## Bos taurus GPX3, Glutathione peroxidase 3

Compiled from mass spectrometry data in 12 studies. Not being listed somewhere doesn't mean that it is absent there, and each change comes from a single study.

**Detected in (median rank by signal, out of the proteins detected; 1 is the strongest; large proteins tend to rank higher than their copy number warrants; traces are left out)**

• anterior pituitary  #390 of 3800 (1 study)
• blood serum  #160 of 400 (1 study)
• kidney  #810 of 5200 (1 study)
• sperm  #740 of 1600 (2 studies, 500 to 980)
• submandibular gland  #1100 of 3100 (1 study)
• vitreous humor  #730 of 1200 (1 study)
• arcuate nucleus  #1600 of 4300 (1 study)
• 8-12 cell embryo  #1100 of 1600 (1 study)

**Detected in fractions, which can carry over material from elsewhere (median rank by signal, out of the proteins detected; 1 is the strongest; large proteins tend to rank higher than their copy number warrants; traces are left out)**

• ovarian cortex, decellularized extracellular matrix  #110 of 1900 (1 study)
• seminal plasma, extracellular vesicles  #110 of 1800 (1 study)
• ovarian medulla, decellularized extracellular matrix  #130 of 2200 (1 study)
• oviduct, decellularized extracellular matrix  #190 of 2500 (1 study)
• blood serum, filter-retained particles  #160 of 1100 (1 study)
• vitreous humor, extracellular vesicles  #260 of 970 (1 study)
• endometrium, decellularized extracellular matrix  #480 of 1900 (1 study)

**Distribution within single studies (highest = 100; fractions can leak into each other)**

• ovarian medulla decellularized extracellular matrix 100, ovarian cortex decellularized extracellular matrix 98, oviduct decellularized extracellular matrix 53, endometrium decellularized extracellular matrix 13

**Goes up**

• small extracellular vesicles isolated by ultracentrifugation from foetal bovine serum; heat inactivation after EV depletion vs no heat inactivation: 2.8× (n=3)
• small extracellular vesicles isolated by ultracentrifugation from foetal bovine serum; heat inactivation after EV depletion vs heat inactivation before EV depletion: 2.4× (n=3)

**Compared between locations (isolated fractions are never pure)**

• Bos taurus decellularized extracellular matrix; endometrium vs oviduct: 3.6× lower (n=10)